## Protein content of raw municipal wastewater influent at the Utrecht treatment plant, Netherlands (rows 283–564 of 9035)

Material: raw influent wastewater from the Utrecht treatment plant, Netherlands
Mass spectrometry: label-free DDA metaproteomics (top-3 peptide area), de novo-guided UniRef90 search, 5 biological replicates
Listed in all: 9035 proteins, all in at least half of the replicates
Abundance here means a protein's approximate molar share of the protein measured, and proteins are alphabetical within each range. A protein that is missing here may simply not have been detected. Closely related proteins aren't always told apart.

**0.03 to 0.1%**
A0A0A1VC18 – Outer membrane protein
A0A0M4GVT8 – OmpA-like domain-containing protein
A0A174DF98 – Carbohydrate ABC transporter substrate-binding protein
A0A1C5PKK3 – D-ribose-binding periplasmic protein
A0A1C6D234 – Propanediol utilization protein PduA
A0A1G4SB34 – Pyruvate phosphate dikinase
A0A1G8TFN1 – L-fucose isomerase
A0A1L6K371 – 11S globulin from Juglans nigra
A0A257EB95 – Uncharacterized protein
A0A2N1G5S1 – Urease subunit alpha
A0A2N6FYM8 – Large ribosomal subunit protein uL23
A0A2N6G0N7 – Large ribosomal subunit protein uL23
A0A2P8KU08 – 50S ribosomal protein L31
A0A2R4TIK4 – Trimeric autotransporter adhesin YadA-like C-terminal membrane anchor domain-containing protein
A0A357TPH7 – Large ribosomal subunit protein bL12
A0A373KKE2 – Dockerin domain-containing protein
A0A373WNB0 – LPXTG cell wall anchor domain-containing protein
A0A374FZ21 – Glycosidase
A0A374HVE6 – BIG2 domain-containing protein
A0A3B9PNV5 – Molecular chaperone GroEL
A0A3C0IFZ5 – Uncharacterized protein
A0A3D3DAC1 – Sugar ABC transporter substrate-binding protein
A0A412DXM6 – LPXTG cell wall anchor domain-containing protein
A0A415FTD8 – Pyruvate:ferredoxin oxidoreductase
A0A494T9Y7 – Acetate permease
A0A4Q1AL47 – Large ribosomal subunit protein uL23
A0A4Q4GXX8 – OmpA family protein
A0A564U1L3 – Lipoprotein LipO
A0A653Q4B6 – Thrombospondin type 3 repeat-containing protein
A0A6N2QZQ1 – Propanediol utilization protein PduA
A0A851IG82 – Glyceraldehyde-3-phosphate dehydrogenase
A0A891LTQ0 – 2S albumin from Anacardium occidentale
A0A939W5Q9 – Fucose isomerase
A0A9D9LYD7 – Large ribosomal subunit protein bL12
A0A9D9WPZ1 – Porin
A0A9E0JZE9 – D-galactose/methyl-galactoside binding periplasmic protein MglB
A0A9W7PGA7 – Rho termination factor N-terminal domain-containing protein
A0AA37G597 – Protein-export protein SecB
A7VCB1 – ABC transporter solute-binding protein
ACBT_2062 – Pyruvate/oxaloacetate carboxyltransferase from Aliarcobacter cibarius
acnB – Aconitate hydratase B from Acinetobacter baylyi
acpP – Acyl carrier protein from Phocaeicola vulgatus
acpP – Acyl carrier protein from Arcobacter caeni
actP – Cation acetate symporter from Aliarcobacter skirrowii
actP1 – Acetate permease from Aliarcobacter skirrowii
actP_2 – Cation/acetate symporter ActP from Aliarcobacter thereius
ASUIS_0109 – RNA-binding protein from Arcobacter suis
atpF – ATP synthase subunit b from Acinetobacter johnsonii
atpG – ATP synthase gamma chain from Acinetobacter cumulans
atpH – ATP synthase subunit delta from Aliarcobacter cryaerophilus
AVENP_0132 – RNA-binding protein from Arcobacter venerupis
AZU1 – Azurocidin from Homo sapiens
B7Z556 – Alpha-2-HS-glycoprotein from Homo sapiens
BACSTE_01552 – Hsp20/alpha crystallin family protein from Bacteroides stercoris
bcd_1 – Acyl-CoA dehydrogenase from Faecalibacterium prausnitzii
BIFBRE_05089 – Outer membrane protein beta-barrel domain-containing protein from Bifidobacterium breve
BOLFYP28_01817 – Acid shock protein from Bacteroides ovatus
C7H73_14485 – Porin from Pulveribacter suum
CA1 – Carbonic anhydrase 1 from Homo sapiens
CALML5 – Calmodulin-like protein 5 from Homo sapiens
CD44 – CD44 antigen from Homo sapiens
CDH1 – Cadherin-1 from Homo sapiens
CDH17 – Cadherin-17 from Homo sapiens
CHR60_02485 – DUF5105 domain-containing protein from Faecalibacterium prausnitzii
CJ669_07480 – Large ribosomal subunit protein uL3 from Aliarcobacter cryaerophilus
CJ670_03535 – Peptidylprolyl isomerase from Aliarcobacter cryaerophilus
CJ670_08695 – Large ribosomal subunit protein uL3 from Aliarcobacter cryaerophilus
CJ673_00585 – Large ribosomal subunit protein uL3 from Aliarcobacter cryaerophilus
CJ673_01790 – Peptidyl-prolyl cis-trans isomerase from Aliarcobacter cryaerophilus
CPA2 – Carboxypeptidase A2 from Homo sapiens
crh – Phosphocarrier protein HPr from Faecalibacterium prausnitzii
cspA – Cold shock protein CspA from Escherichia coli
cysK – Cysteine synthase from Arcobacter cryaerophilus
cysK – Cysteine synthase from Aliarcobacter cryaerophilus
D0TV46 – Hsp20/alpha crystallin family protein
DF188_00155 – Catalase from Aliarcobacter skirrowii
DSG1 – Desmoglein-1 from Homo sapiens
dsrA – Dissimilatory sulfite reductase alpha subunit from Citrobacter freundii
DW026_01185 – Bifunctional 4-hydroxy-2-oxoglutarate aldolase/2-dehydro-3-deoxy-phosphogluconate aldolase from Segatella copri
DW026_06115 – SPOR domain-containing protein from Segatella copri
DW079_08990 – DUF4988 domain-containing protein from Segatella copri
DW105_05905 – OmpA family protein from Phocaeicola vulgatus
DW828_09555 – SusC/RagA family TonB-linked outer membrane protein from Parabacteroides merdae
EDC62_0913 – Putative porin from Tibeticola sediminis
eno – Enolase from Leyella stercorea
ERS852540_01899 – Maltose-binding periplasmic proteins/domains from [Eubacterium] siraeum
ERS852582_01665 – ABC transporter substrate-binding protein from Faecalibacterium prausnitzii
F2 – Prothrombin from Homo sapiens
F7D73_07955 – TonB-dependent receptor from Segatella copri
fba – Fructose-bisphosphate aldolase from Trichococcus flocculiformis
fda – Fructose-bisphosphate aldolase from Phocaeicola vulgatus
FHP91_14610 – OmpA family protein from Denitromonas halophila
flaB – Flagellin from Roseburia faecis
FTH1 – Ferritin heavy chain from Pongo abelii
FTH1 – Ferritin heavy chain from Homo sapiens
ftnA_2 – Ferritin from Bacteroides intestinalis
ftnA_3 – Ferritin from Phocaeicola vulgatus
fusA – Elongation factor G from Moraxella catarrhalis
FYJ72_07350 – Rubrerythrin family protein from Segatella copri
FYJ72_11690 – Hsp20/alpha crystallin family protein from Segatella copri
FYJ75_01795 – Flagellin from Roseburia porci
G2HUN0 – Desulfoferrodoxin
G2HUP8 – Large ribosomal subunit protein uL23
gap – Glyceraldehyde-3-phosphate dehydrogenase from Anaerostipes hadrus
gap_2 – Glyceraldehyde-3-phosphate dehydrogenase from Anaerostipes hadrus
ghrB – Glyoxylate/hydroxypyruvate reductase B from Pseudomonas fluorescens
GKD95_02985 – Pre-toxin TG domain-containing protein from Faecalibacterium prausnitzii
groEL – Chaperonin GroEL from Wenyingzhuangia fucanilytica
groEL – Chaperonin GroEL from Acidovorax ebreus
groES – Co-chaperonin GroES from Acinetobacter bohemicus
GY4 – Glycinin G4 from Glycine max
HMPREF0016_02692 – Carbapenem susceptibility porin CarO from Acinetobacter johnsonii
HMPREF1058_01613 – DUF4988 domain-containing protein from Phocaeicola vulgatus
J0K2K6 – Large ribosomal subunit protein uL15
J1777_07255 – S-layer protein from Comamonas denitrificans
KRT13 – Keratin, type I cytoskeletal 13 from Homo sapiens
KRT14 – Keratin, type I cytoskeletal 14 from Homo sapiens
KRT14 – Keratin 14 from Pan troglodytes
KRT72 – Keratin 72 from Pongo abelii
KTI3 – Trypsin inhibitor A from Glycine max
L292_1738 – Outer membrane protein A from Acinetobacter junii
LAMP2 – Lysosome-associated membrane glycoprotein 2 from Homo sapiens
LOC109007180 – Legumin B-like from Juglans regia
LOC111460434 – 11S globulin subunit beta-like from Cucurbita moschata
LOC111491093 – 11S globulin seed storage protein 2-like from Cucurbita maxima
lpp – Major outer membrane lipoprotein Lpp from Tolumonas osonensis
LYZ – Lysozyme C from Gallus gallus
M622_03860 – Porin domain-containing protein from Thauera terpenica
MEP1B – Meprin A subunit from Coturnix japonica
nifJ – Pyruvate synthase from Segatella copri
nosZ – Nitrous-oxide reductase from Roseinatronobacter bogoriensis
P0DOX7 – Immunoglobulin kappa light chain from Homo sapiens
PAZ1 – Serpin-Z4 from Hordeum vulgare
pduA_2 – Propanediol utilization protein PduA from Blautia obeum
pnp – Polyribonucleotide nucleotidyltransferase from Segatella copri
ppdK – Pyruvate phosphate dikinase from Faecalibacterium cf.
pstS2 – Phosphate ABC transporter substrate-binding protein from Streptococcus suis
purE – N5-carboxyaminoimidazole ribonucleotide mutase from Aliarcobacter cryaerophilus
purE – N5-carboxyaminoimidazole ribonucleotide mutase from Arcobacter sp. AZ-2023
Q9M4R4 – Glutelin from Elaeis guineensis
R6DZX2 – MotA/TolQ/ExbB proton channel family protein
RBATCC27255_00626 – SipW-cognate class signal peptide from Ruminococcus bromii
RP29_05050 – Short-chain dehydrogenase from Acidovorax temperans
rplJ – Large ribosomal subunit protein uL10 from Aeromonas lusitana
rplL – Large ribosomal subunit protein bL12 from Collinsella tanakaei
rplL – Large ribosomal subunit protein bL12 from Faecalibacterium prausnitzii
rplL – Large ribosomal subunit protein bL12 from Tolumonas osonensis
rplT – Large ribosomal subunit protein bL20 from Verminephrobacter eiseniae
rplU – Large ribosomal subunit protein bL21 from Aliarcobacter cryaerophilus
rplU – 50S ribosomal protein L21 from Arcobacter sp. AZ-2023
rplW – Large ribosomal subunit protein uL23 from Aliarcobacter butzleri
rplW – Large ribosomal subunit protein uL23 from Malaciobacter marinus
rplW – Large ribosomal subunit protein uL23 from Acinetobacter gerneri
rplW – Large ribosomal subunit protein uL23 from Halarcobacter anaerophilus
rplW – Large ribosomal subunit protein uL23 from Arcobacter acticola
rplW – Large ribosomal subunit protein uL23 from Poseidonibacter ostreae
rpmC – 50S ribosomal protein L29 from Arcobacter suis
rpoB – DNA-directed RNA polymerase subunit beta from Aneurinibacillus migulanus
rpsB – Small ribosomal subunit protein uS2 from Acinetobacter baylyi
rpsC – Small ribosomal subunit protein uS3 from Arcobacter sp. AZ-2023
S100A7 – Protein S100-A7 from Homo sapiens
SAMN02910411_2750 – Raffinose/stachyose/melibiose transport system substrate-binding protein from Pseudobutyrivibrio ruminis
secB – Protein-export chaperone SecB from Aeromonas hydrophila
SLC26A3 – Chloride anion exchanger from Homo sapiens
SPIL2461_LOCUS20643 – Actin from Symbiodinium pilosum
Tci_000483 – Large ribosomal subunit protein uL1c from Tanacetum cinerariifolium
TFF2 – Trefoil factor 2 from Homo sapiens
TTR – Transthyretin from Homo sapiens
U2D3V8 – Major carboxysome shell protein 1A
UniRef100_UPI000370401F – 50S ribosomal protein L10
UniRef100_UPI0004673BDF – 50S ribosomal protein L7/L12
UniRef100_UPI00047B3325 – 50S ribosomal protein L21
UniRef100_UPI0005AAA954 – 50S ribosomal protein L10
UniRef100_UPI0007181A37 – 50S ribosomal protein L10
UniRef100_UPI0008243183 – cysteine synthase A
UniRef100_UPI00082ACF84 – catalase
UniRef100_UPI00082D352D – catalase
UniRef100_UPI000D01C315 – peptidylprolyl isomerase
UniRef100_UPI000D36C365 – 50S ribosomal protein L23
UniRef100_UPI00112F7ADF – 50S ribosomal protein L25/general stress protein Ctc
UniRef100_UPI0016548C31 – major outer membrane protein
UniRef100_UPI00189E54A0 – Hsp20/alpha crystallin family protein
UniRef100_UPI00189FE806 – ferritin
UniRef100_UPI0018AC06EA – Hsp20/alpha crystallin family protein
UniRef100_UPI0018DF1A68 – 50S ribosomal protein L21
UniRef100_UPI00196B8F32 – phosphopyruvate hydratase
UniRef100_UPI001BCBBCDD – protein-export chaperone SecB
UniRef100_UPI001C0A1127 – 50S ribosomal protein L23
UniRef100_UPI001C24784F – 50S ribosomal protein L10
UniRef100_UPI001C37A5C3 – Hsp20/alpha crystallin family protein
UniRef100_UPI001CE2DBA7 – Hsp20/alpha crystallin family protein
UniRef100_UPI0020C70464 – 50S ribosomal protein L23
UniRef100_UPI0021B15CBD – 50S ribosomal protein L21
UniRef100_UPI0021B2B915 – cysteine synthase A
UniRef100_UPI0021B352E6 – cysteine synthase A
UniRef100_UPI0021B53FD9 – 50S ribosomal protein L3
UniRef100_UPI0021B5B46B – major outer membrane protein
UniRef100_UPI0021B5FC11 – major outer membrane protein
UniRef100_UPI0021B64F7B – cysteine synthase A
UniRef100_UPI0021B6BE97 – cysteine synthase A
UniRef100_UPI0022E6E191 – protein-export chaperone SecB
UniRef100_UPI0023F01F75 – 50S ribosomal protein L10
UniRef100_UPI0025859601 – major outer membrane protein
UniRef100_UPI0025A3D87D – ferritin
UniRef100_UPI00283B85DC – acyl carrier protein
UniRef100_UPI0029DDDF34 – FKBP-type peptidyl-prolyl cis-trans isomerase
UniRef90_UPI00001124D9 – HEN EGG WHITE LYSOZYME
UniRef90_UPI0000112E20
UniRef90_UPI0001F71299 – Maltose ABC transporter periplasmic protein Arah 2
UniRef90_UPI000711F341 – chaperone DNAk
UniRef90_UPI000966FD35 – cell surface protein
UniRef90_UPI0015D1A58E – OmpA family protein
UniRef90_UPI0018AC6C24 – Ig-like domain-containing protein
UniRef90_UPI0018DDF647 – redoxin domain-containing protein
UniRef90_UPI001C267C49 – hypothetical protein
UniRef90_UPI001C9A2CC5 – Epstein-Barr nuclear antigen 1 Ferritin heavy chain
UniRef90_UPI001E2A7FD0 – TonB-dependent receptor plug domain-containing protein
UniRef90_UPI002014C883 – hypothetical protein
UniRef90_UPI00211DA3FC – Transthyretin
UniRef90_UPI0021B5B46B – major outer membrane protein
UniRef90_UPI0021B5FC11 – major outer membrane protein
UniRef90_UPI0021B63EA2 – cation acetate symporter
UniRef90_UPI00223C563C – cadherin-17 isoform 9
UniRef90_UPI0024181411 – Transthyretin
UniRef90_UPI0025829D85 – porin
UniRef90_UPI0025859601 – major outer membrane protein
UniRef90_UPI00294AEFF6 – OmpA family protein
UniRef90_UPI0029558743 – branched-chain amino acid ABC transporter substrate-binding protein
UniRef90_UPI002C4DC149 – isocitrate lyase
UniRef90_UPI00300ABD8B – GTP-binding protein
ureC – Urease subunit alpha from Flavobacterium faecale
uxaC – Uronate isomerase from Faecalibacterium cf.
VTG1 – Vitellogenin-1 from Gallus gallus

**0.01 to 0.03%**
A0A1C5VBJ4 – Flagellin
A0A1F2ZDG1 – Molecular chaperone DnaK
A0A374TCM5 – PorT family protein
A0A415QD60 – OmpA family protein
A0A452ZWU1 – Uncharacterized protein from Aegilops tauschii
A0A945LHY0 – Isocitrate dehydrogenase
A0A9E0F140 – OmpA family protein
A0A9E0JR57 – Serine/threonine protein kinase
ackA – Acetate kinase from Segatella copri
ACRYA_1439 – Nitrite reductase NirS cytochrome cd1 type from Aliarcobacter cryaerophilus
C802_03005 – Outer membrane protein from Phocaeicola sartorii
CJ668_08485 – Large ribosomal subunit protein uL3 from Aliarcobacter cryaerophilus
CSTA – Cystatin-A from Homo sapiens
DW150_06520 – OmpA family protein from Phocaeicola vulgatus
DW783_01775 – OmpA family protein from Phocaeicola vulgatus
DWX04_04505 – OmpA family protein from Phocaeicola vulgatus
F7D25_03920 – PorT family protein from Segatella copri
GY2 – Glycinin G2 from Glycine max
MME – Neprilysin from Homo sapiens
ompA – Majour outer mambrane protein OmpA from Phocaeicola vulgatus
OsI_15082 – ATP synthase subunit C plastid from Oryza sativa
rplL – Large ribosomal subunit protein bL12 from Arcobacter caeni
rpmB – Large ribosomal subunit protein bL28 from Acinetobacter baylyi
rpoA – DNA-directed RNA polymerase subunit alpha from Aliarcobacter cryaerophilus
rpsF – Small ribosomal subunit protein bS6 from Aeromonas molluscorum
rpsJ – Small ribosomal subunit protein uS10 from Candidatus Symbiobacter mobilis CR
rpsU – Small ribosomal subunit protein bS21 from Acinetobacter baylyi
serC – Phosphoserine aminotransferase from Segatella copri
SERPINB12 – Serpin B12 from Homo sapiens
SI – Sucrase-isomaltase, intestinal from Homo sapiens
THI1.2 – Alpha-2-purothionin from Triticum aestivum
THI1.3 – Purothionin A-1 from Triticum aestivum
UniRef100_UPI00051AC4F1 – 30S ribosomal protein S6
UniRef100_UPI0006822F90 – 30S ribosomal protein S6
UniRef100_UPI000D011FEB – DNA-directed RNA polymerase subunit beta
UniRef100_UPI000D015107 – DNA-directed RNA polymerase subunit alpha
UniRef100_UPI001FD0E164 – 50S ribosomal protein L20
UniRef100_UPI002541E98F – 30S ribosomal protein S6
UniRef100_UPI0028E8722E – 30S ribosomal protein S6
UniRef100_UPI00292DE0C5 – acyl carrier protein
UniRef100_UPI0029DE63D0 – 30S ribosomal protein S6
UniRef100_UPI002B46C437 – 30S ribosomal protein S6
UniRef90_UPI0001EB6984 – Zymogen granule protein 16 homolog B
UniRef90_UPI0002DEE59D – porin
UniRef90_UPI000D3D4AE4 – DUF5801 repeats-in-toxin domain-containing protein
UniRef90_UPI0025DD5F50 – malate dehydrogenase
uxaC – Uronate isomerase from Segatella copri
VNN1 – Pantetheinase from Homo sapiens
ZG16B – Pancreatic adenocarcinoma up-regulated factor from Homo sapiens